si:dkey-7f3.14 – si:dkey-7f3.14, Danio rerio

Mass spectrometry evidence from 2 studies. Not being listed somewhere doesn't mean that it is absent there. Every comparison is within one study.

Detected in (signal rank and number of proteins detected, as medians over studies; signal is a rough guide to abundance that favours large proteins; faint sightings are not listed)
atrium	#1200 of 5300 (1 study)
ventricle	#1800 of 5000 (1 study)
sperm	#3200 of 4700 (1 study)